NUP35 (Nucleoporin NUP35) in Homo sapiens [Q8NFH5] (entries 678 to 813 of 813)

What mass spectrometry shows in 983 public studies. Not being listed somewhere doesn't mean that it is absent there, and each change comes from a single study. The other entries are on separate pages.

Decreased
  day 13 of differentiation vs day 0 iPSCs — human Ff-I01 iPSCs differentiated into hepatocyte-like cells in 2D culture — 1.4-fold (n=3)
  day 21 of differentiation vs day 0 iPSCs — human Ff-I01 iPSCs differentiated into hepatocyte-like cells in 2D culture — 1.7-fold (n=3)
  hepatocellular carcinoma vs intrahepatic cholangiocarcinoma on normal liver — fresh-frozen tumour tissue from patients with liver or bile duct cancers — 3.5-fold (n=6)
  day 15 of differentiation vs day 0, wild type — human LUHMES cells differentiated towards neurons in culture — 2.2-fold (n=3)
  TGF-β1 (10 days) vs untreated — human MCF10A cells — 1.3-fold (n=2)
  palbociclib (7 days) vs DMSO, in serum-containing medium — human MDA-MB-231 breast cancer cells — 1.7-fold (n=2)
  palbociclib (7 days) vs DMSO, serum-free medium for the last 24 h — human MDA-MB-231 breast cancer cells — 1.4-fold (n=3)
  wheldone (1 µM, 24 h) vs DMSO — human OV231 ovarian cancer cells — 1.7-fold (n=3)
  PRLX-93936 (500 nM, 6 h) vs DMSO — human PANC-1 pancreatic cancer cells — 2.9-fold (n=2)
  PRLX-93936 (500 nM, 10 h) vs DMSO — human PANC-1 pancreatic cancer cells — 2.9-fold (n=3)
  RMC-7977 (168 h) vs DMSO — human PANC-1 pancreatic cancer cells — 1.5-fold (n=3)
  day 8 vs day 0 of neuronal induction, 2D culture — human ReNcell neural stem cells differentiated into neurons — 1.4-fold (n=2)
  day 18 vs day 0 of neuronal induction, 2D culture — human ReNcell neural stem cells differentiated into neurons — 1.5-fold (n=2)
  day 18 vs day 0 of neuronal induction, 3D culture — human ReNcell neural stem cells differentiated into neurons — 1.3-fold (n=2)
  palbociclib alone (enlarged) vs palbociclib plus Torin1 for 6 days — human RPE1 cells arrested in G1 with palbociclib — 1.5-fold (n=3)
  FT671 vs DMSO, undifferentiated — human SH-SY5Y neuroblastoma cells — 1.6-fold (n=3)
  etoposide-resistant WERI-ETOR vs parental WERI-RB1 — human WERI-RB1 retinoblastoma cells — 1.5-fold (n=5)
  aging vs control — human WI-38 fibroblast cells — 1.8-fold

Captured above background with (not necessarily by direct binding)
  ARNTL pull-down vs IgG, enzalutamide-resistant 42D cells — RIME pull-downs from human 42D enzalutamide-resistant prostate cancer cells — 3.7-fold (n=4)
  TurboID-KCNK3 pull-down vs YFP or empty-vector control — streptavidin pull-downs of biotinylated proteins from human cells expressing TurboID constructs — quantified only in TurboID-KCNK3 (n=4)
  RBM42-APEX2 pull-down vs parental control without APEX2, both etoposide-treated — streptavidin pull-downs of biotinylated nuclear proteins from human HCT116 cells — 2-fold (n=3)
  anti-p62 immunoprecipitation vs IgG control, parental cells with DMSO — immunoprecipitates from human HCT116 colon carcinoma cells — quantified only in WT p62 DMSO (n=4)
  TSR1-GFP pull-down vs untagged control — anti-GFP pull-downs from human HCT116 cells — 7.2-fold (n=3)
  wild-type HA-N-MYC pull-down vs control pull-down — anti-HA pull-downs from human HEK293 cells — 2.1-fold (n=2)
  P44L HA-N-MYC pull-down vs control pull-down — anti-HA pull-downs from human HEK293 cells — 2.6-fold (n=2)
  GlcNAz labeling vs no GlcNAz — GlcNAz click-chemistry pull-downs from human HEK293T cells — 4.9-fold (n=3)
  FLAG-Nup50 (aa 1-120) pull-down vs empty vector — anti-FLAG pull-downs from human HEK293T cells — quantified only in FLAG-Nup50 1-120 (n=3)
  TurboID-TMEM120A vs TurboID-NES — streptavidin pull-downs from ER membrane fractions of human HEK293T cells treated with oleic acid — 12-fold (n=3)
  p53 pull-down vs IgG control, in starvation medium — anti-p53 (DO1) RIME pull-downs from nuclei of human HepG2 cells — quantified only in p53 starvation (n=3)
  ARNTL pull-down vs IgG, cells in FBS — RIME pull-downs from human LNCaP prostate cancer cells — 3.1-fold (n=4)
  ARNTL pull-down vs IgG, cells treated with enzalutamide for 48 h — RIME pull-downs from human LNCaP prostate cancer cells — 3.1-fold (n=4)
  ERα-Flag BAR without doxycycline vs with doxycycline (ERα-Flag silenced) — anti-Flag BAR pull-downs from human MCF7-Tet-Off cells with inducible ERα-Flag — 9.9-fold (n=3)
  CXXC1 pull-down vs IgG control — anti-IgG, anti-CXXC1 and anti-SETD1 immunoprecipitations from human multiple myeloma cells — 4.8-fold (n=4)
  NS2A BioID vs negative control — BioID proximity-labelled proteins from human T-REx HEK293 cells — 13-fold (n=3)
  NS4A BioID vs negative control — BioID proximity-labelled proteins from human T-REx HEK293 cells — 12-fold (n=4)
  MX2-TurboID fusion vs TurboID released from MX2 (T2A control), no interferon — streptavidin pull-downs of biotinylated proteins from human U87-MG cells expressing doxycycline-induced MX2 constructs with TurboID — 7.9-fold (n=4)
  MX2-TurboID fusion vs TurboID released from MX2 (T2A control), both infected with HSV-1 — streptavidin pull-downs of biotinylated proteins from human U87-MG cells expressing doxycycline-induced MX2 constructs with TurboID — 8.3-fold (n=4)

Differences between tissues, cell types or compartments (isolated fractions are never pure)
  late vs early endosomes, infected without amphotericin B — Homo sapiens A549 cells — 1.5-fold higher (n=3)
  nucleus vs cytosol, resting cells — Homo sapiens CD4+ T cells — 6.9-fold higher (n=3)
  isolated cerebral vessels vs bulk cortical tissue — cortical brain tissue of healthy adult humans — 8.5-fold higher (n=4)
  nucleus vs cytoplasm in mock-infected cells — Homo sapiens cultured cells — 70-fold higher (n=4)
  fibroblasts vs iPSCs — Homo sapiens — 1.7-fold lower (n=3)
  foreskin fibroblasts vs H9 embryonic stem cells — Homo sapiens — 1.5-fold lower (n=3)
  foreskin fibroblasts vs HS980 embryonic stem cells — Homo sapiens — 1.5-fold lower (n=3)
  nuclear vs cytoplasmic fraction, mock-infected — Homo sapiens foreskin fibroblasts — 31-fold higher (n=3)
  nuclear fraction vs cytoplasmic fraction — Homo sapiens HEK293F cells — 28-fold higher (n=4)
  microsomes vs cell lysate — human HEK293T cells expressing cleavable epitope-tagged REEP5 — 2.5-fold higher (n=3)
  HUVECs vs iPSCs — Homo sapiens — 2.3-fold lower (n=3)
  neurites vs somata, wild-type ZNF804A — Homo sapiens iPSC-derived cortical neurons — 3.2-fold lower (n=5)
  nucleus vs whole cell input — human neural stem cells — 2.4-fold higher (n=4)
  nucleus vs cytosol — human neural stem cells — 7.9-fold higher (n=4)
  PC3 vs 22RV1 cells, both vehicle controls in full medium — Homo sapiens — 1.7-fold lower (n=2)
  RKO cells vs iPSCs — Homo sapiens — 1.6-fold lower (n=3)

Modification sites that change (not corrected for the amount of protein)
  S100 phosphorylation (Q8NFH5): 10% serum (10 min) vs untreated — human cardiac myocytes (HCM) in culture — 3.5-fold higher (n=4)
  S100 phosphorylation (Q8NFH5): 10% serum (10 min) vs untreated — human ML-1 cells — 1.8-fold higher (n=4)
  S100 phosphorylation (Q8NFH5): DYRK1B-SFB overexpression (doxycycline, 36 h) vs DYRK1B control line — human RPE1 epithelial cells — 2.3-fold higher (n=2)
  S100 phosphorylation (Q8NFH5): DYRK1A(WT)-SFB overexpression vs parental — human RPE-1 retinal pigment epithelial cells — 2.6-fold lower (n=4)
  S100 phosphorylation (Q8NFH5): kinase-dead DYRK1A(K188R)-SFB vs wild-type DYRK1A-SFB overexpression — human RPE-1 retinal pigment epithelial cells — 3.1-fold higher (n=4)
  S15 phosphorylation (Q8NFH5): 10% serum (10 min) vs untreated — human MIA PaCa-2 cells — 28-fold lower (n=4)
  S22 phosphorylation (Q8NFH5): 10% serum (10 min) vs untreated — human cardiac myocytes (HCM) in culture — 2-fold higher (n=4)
  S22 phosphorylation (Q8NFH5): 10% serum (10 min) vs untreated — human DLD-1 cells — 1.7-fold higher (n=4)
  S22 phosphorylation (Q8NFH5): 10% serum (10 min) vs untreated — human ML-1 cells — 1.9-fold higher (n=4)
  S25 phosphorylation (Q8NFH5): 10% serum (10 min) vs untreated — human DLD-1 cells — 100-fold higher (n=4)
  S25 phosphorylation (Q8NFH5): 10% serum (10 min) vs untreated — human MIA PaCa-2 cells — 19-fold higher (n=4)
  S259 phosphorylation (Q8NFH5): hypoxia and glucose deprivation vs normoxia and glucose-replete — human 5637 bladder cancer cells — 3.5-fold higher (n=3)
  S259 phosphorylation (Q8NFH5): 30 min anti-IgM stimulation vs unstimulated, both with DMSO solvent — human BL-2 Burkitt lymphoma cells — 1.7-fold higher (n=2)
  S259 phosphorylation (Q8NFH5): MRTX1257 (24 h) vs DMSO — human NCI-H358 lung cancer cells — 1.5-fold lower (n=4)
  S259 phosphorylation (Q8NFH5): MRTX1257 (72 h) vs DMSO — human NCI-H358 lung cancer cells — 1.4-fold lower (n=4)
  S259 phosphorylation (Q8NFH5): vvDD-IL2 vaccinia virus infection vs mock — human PANC-1 pancreatic carcinoma cells — 1.5-fold higher (n=4)
  S259 phosphorylation (Q8NFH5): copanlisib plus subasumstat (24 h) vs vehicle control (24 h) — human pancreatic ductal adenocarcinoma cells — 1.7-fold higher (n=3)
  S259 phosphorylation (Q8NFH5): 10 µM ALGERNON (72 h) vs untreated — human U251 glioblastoma cells — 1.7-fold higher (n=4)
  S261 phosphorylation (Q8NFH5): 10% serum (10 min) vs untreated — human ML-1 cells — 2.3-fold lower (n=4)
  S279 phosphorylation (Q8NFH5): cisplatin for 24 h vs untreated, V5 control cells — human OVCAR5 ovarian cancer cells — 1.8-fold higher (n=4)
  S279 phosphorylation (Q8NFH5): cisplatin for 24 h vs untreated, V5-CT45 cells — human OVCAR5 ovarian cancer cells — 2.7-fold higher (n=4)
  S279 phosphorylation (Q8NFH5): 10 µM ALGERNON (72 h) vs untreated — human U251 glioblastoma cells — 1.8-fold higher (n=4)
  S284 phosphorylation (Q8NFH5): vvDD-IL2 vaccinia virus infection vs mock — human PANC-1 pancreatic carcinoma cells — 2.6-fold higher (n=4)
  S304 phosphorylation (Q8NFH5): 8 days vs 0 min of differentiation — human pluripotent stem cells differentiating into cerebral organoids — 1.7-fold lower (n=4)
  S314 phosphorylation (Q8NFH5): vvDD-IL2 vaccinia virus infection vs mock — human PANC-1 pancreatic carcinoma cells — 1.8-fold higher (n=4)
  S53 phosphorylation (Q8NFH5): 10% serum (10 min) vs untreated — human cardiac myocytes (HCM) in culture — 1.7-fold higher (n=4)
  S53 phosphorylation (Q8NFH5): 10% serum (10 min) vs untreated — human DLD-1 cells — 2.3-fold higher (n=4)
  S55 phosphorylation (Q8NFH5): vvDD-IL2 vaccinia virus infection vs mock — human PANC-1 pancreatic carcinoma cells — 1.6-fold higher (n=4)
  S55 phosphorylation (Q8NFH5): DYRK1A(WT)-SFB overexpression vs parental — human RPE-1 retinal pigment epithelial cells — 9.7-fold higher (n=4)
  S55 phosphorylation (Q8NFH5): kinase-dead DYRK1A(K188R)-SFB vs wild-type DYRK1A-SFB overexpression — human RPE-1 retinal pigment epithelial cells — 11-fold lower (n=4)
  S66 phosphorylation (Q8NFH5): SARS-CoV-2 infection (24 h) vs mock — human A549-ACE2 cells — 1.8-fold lower (n=3)
  S66 phosphorylation (Q8NFH5): 30 min anti-IgM stimulation vs unstimulated, both with DMSO solvent — human BL-2 Burkitt lymphoma cells — 1.4-fold higher (n=2)
  S66 phosphorylation (Q8NFH5): cisplatin for 24 h vs untreated, V5 control cells — human OVCAR5 ovarian cancer cells — 2.9-fold higher (n=4)
  S66 phosphorylation (Q8NFH5): cisplatin for 24 h vs untreated, V5-CT45 cells — human OVCAR5 ovarian cancer cells — 6.3-fold higher (n=4)
  S66 phosphorylation (Q8NFH5): vvDD-IL2 vaccinia virus infection vs mock — human PANC-1 pancreatic carcinoma cells — 1.3-fold lower (n=4)
  S66 phosphorylation (Q8NFH5): SCF (8 min) vs untreated — human skin-derived mast cells cultured from skin — quantified only in SCF 8 min (n=3)
  S66 phosphorylation (Q8NFH5): SCF (8 min) vs untreated — human skin-derived mast cells cultured from foreskin tissue — quantified only in SCF 8 min (n=3)
  S66 phosphorylation (Q8NFH5): LB-100 (4 µM, 12 h) vs untreated — human SW-480 colorectal adenocarcinoma cells — 2.3-fold higher (n=4)
  S66 phosphorylation (Q8NFH5): 10 µM ALGERNON (72 h) vs untreated — human U251 glioblastoma cells — 2.1-fold higher (n=4)
  S73 phosphorylation (Q8NFH5): hypoxia and glucose deprivation vs normoxia and glucose-replete — human 5637 bladder cancer cells — 2.3-fold lower (n=3)
  S73 phosphorylation (Q8NFH5): SARS-CoV-2 infection (24 h) vs mock — human A549-ACE2 cells — 1.9-fold lower (n=3)
  S73 phosphorylation (Q8NFH5): MRTX1257 (24 h) vs DMSO — human MIA PaCa-2 pancreatic cancer cells — 1.7-fold lower (n=4)
  S73 phosphorylation (Q8NFH5): cisplatin for 24 h vs untreated, V5 control cells — human OVCAR5 ovarian cancer cells — 1.6-fold lower (n=4)
  S73 phosphorylation (Q8NFH5): cisplatin for 24 h vs untreated, V5-CT45 cells — human OVCAR5 ovarian cancer cells — 1.9-fold lower (n=4)
  S73 phosphorylation (Q8NFH5): DYRK1A(WT)-SFB overexpression vs parental — human RPE-1 retinal pigment epithelial cells — 2-fold lower (n=4)
  S73 phosphorylation (Q8NFH5): kinase-dead DYRK1A(K188R)-SFB vs wild-type DYRK1A-SFB overexpression — human RPE-1 retinal pigment epithelial cells — 2-fold higher (n=4)
  S73 phosphorylation (Q8NFH5): 4 days vs 0 min of differentiation — human pluripotent stem cells differentiating into cerebral organoids — 1.5-fold lower (n=4)
  S73 phosphorylation (Q8NFH5): 8 days vs 0 min of differentiation — human pluripotent stem cells differentiating into cerebral organoids — 1.5-fold lower (n=4)
  S73 phosphorylation (Q8NFH5): 10 µM ALGERNON (72 h) vs untreated — human U251 glioblastoma cells — 1.7-fold higher (n=4)
  T106 phosphorylation (Q8NFH5): 10% serum (10 min) vs untreated — human HaCaT cells — 6.5-fold lower (n=4)
  T106 phosphorylation (Q8NFH5): 10% serum (10 min) vs untreated — human ML-1 cells — 1.8-fold lower (n=4)
  T106 phosphorylation (Q8NFH5): 4 days vs 0 min of differentiation — human pluripotent stem cells differentiating into cerebral organoids — 1.9-fold lower (n=4)
  T106 phosphorylation (Q8NFH5): 8 days vs 0 min of differentiation — human pluripotent stem cells differentiating into cerebral organoids — 1.9-fold lower (n=4)
  T265 phosphorylation (Q8NFH5): MRTX1257 (24 h) vs DMSO — human NCI-H358 lung cancer cells — 1.3-fold lower (n=4)
  T265 phosphorylation (Q8NFH5): copanlisib plus subasumstat (24 h) vs vehicle control (24 h) — human pancreatic ductal adenocarcinoma cells — 1.8-fold higher (n=3)
  T265 phosphorylation (Q8NFH5): 10 µM ALGERNON (72 h) vs untreated — human U251 glioblastoma cells — 1.6-fold higher (n=4)
  T270 phosphorylation (Q8NFH5): DYRK1B-SFB overexpression (doxycycline, 36 h) vs DYRK1B control line — human RPE1 epithelial cells — 1.5-fold lower (n=2)
  T273 phosphorylation (Q8NFH5): 30 min anti-IgM stimulation vs unstimulated, both with DMSO solvent — human BL-2 Burkitt lymphoma cells — 1.5-fold higher (n=2)
  T273 phosphorylation (Q8NFH5): activation for 6 h vs unstimulated — human Jurkat T cells — 2.4-fold higher (n=3)
  T273 phosphorylation (Q8NFH5): cisplatin for 24 h vs untreated, V5 control cells — human OVCAR5 ovarian cancer cells — 1.6-fold higher (n=4)
  T273 phosphorylation (Q8NFH5): cisplatin for 24 h vs untreated, V5-CT45 cells — human OVCAR5 ovarian cancer cells — 2.5-fold higher (n=4)
  T273 phosphorylation (Q8NFH5): copanlisib plus subasumstat (24 h) vs vehicle control (24 h) — human pancreatic ductal adenocarcinoma cells — 2.7-fold higher (n=3)
  T273 phosphorylation (Q8NFH5): DYRK1B-SFB overexpression (doxycycline, 36 h) vs DYRK1B control line — human RPE1 epithelial cells — 1.5-fold lower (n=2)
  T273 phosphorylation (Q8NFH5): kinase-dead DYRK1A(K188R)-SFB vs wild-type DYRK1A-SFB overexpression — human RPE-1 retinal pigment epithelial cells — 1.4-fold lower (n=4)
  T273 phosphorylation (Q8NFH5): 8 days vs 0 min of differentiation — human pluripotent stem cells differentiating into cerebral organoids — 1.5-fold higher (n=4)
  T275 phosphorylation (Q8NFH5): 10 µM ALGERNON (72 h) vs untreated — human U251 glioblastoma cells — 1.8-fold higher (n=4)
  T280 phosphorylation (Q8NFH5): cisplatin for 24 h vs untreated, V5 control cells — human OVCAR5 ovarian cancer cells — 1.8-fold higher (n=4)
  T280 phosphorylation (Q8NFH5): cisplatin for 24 h vs untreated, V5-CT45 cells — human OVCAR5 ovarian cancer cells — 1.8-fold higher (n=4)
  T280 phosphorylation (Q8NFH5): copanlisib plus subasumstat (24 h) vs vehicle control (24 h) — human pancreatic ductal adenocarcinoma cells — 2.8-fold higher (n=3)
  T280 phosphorylation (Q8NFH5): 8 days vs 0 min of differentiation — human pluripotent stem cells differentiating into cerebral organoids — 1.7-fold higher (n=4)
  T280 phosphorylation (Q8NFH5): 10 µM ALGERNON (72 h) vs untreated — human U251 glioblastoma cells — 1.8-fold higher (n=4)
  T308 phosphorylation (Q8NFH5): MRTX1257 (24 h) vs DMSO — human NCI-H358 lung cancer cells — 1.5-fold lower (n=4)
  T308 phosphorylation (Q8NFH5): MRTX1257 (24 h) vs DMSO — human MIA PaCa-2 pancreatic cancer cells — 1.5-fold lower (n=4)
  T308 phosphorylation (Q8NFH5): cisplatin for 24 h vs untreated, V5 control cells — human OVCAR5 ovarian cancer cells — 2.1-fold lower (n=4)
  T308 phosphorylation (Q8NFH5): cisplatin for 24 h vs untreated, V5-CT45 cells — human OVCAR5 ovarian cancer cells — 1.7-fold lower (n=4)
  T308 phosphorylation (Q8NFH5): 8 days vs 0 min of differentiation — human pluripotent stem cells differentiating into cerebral organoids — 1.3-fold lower (n=4)
  T308 phosphorylation (Q8NFH5): LB-100 (4 µM, 12 h) vs untreated — human SW-480 colorectal adenocarcinoma cells — 1.7-fold higher (n=4)
  T308 phosphorylation (Q8NFH5): 10 µM ALGERNON (72 h) vs untreated — human U251 glioblastoma cells — 1.6-fold higher (n=4)
  T48 phosphorylation (Q8NFH5): 10% serum (10 min) vs untreated — human BT-474 cells — 2-fold higher (n=4)
  T48 phosphorylation (Q8NFH5): 10% serum (10 min) vs untreated — human cardiac myocytes (HCM) in culture — 1.8-fold higher (n=4)
  T48 phosphorylation (Q8NFH5): 10% serum (10 min) vs untreated — human DLD-1 cells — 2.6-fold higher (n=4)
  T48 phosphorylation (Q8NFH5): 10% serum (10 min) vs untreated — human HaCaT cells — 2.5-fold higher (n=4)
  T48 phosphorylation (Q8NFH5): vvDD-IL2 vaccinia virus infection vs mock — human PANC-1 pancreatic carcinoma cells — 2-fold higher (n=4)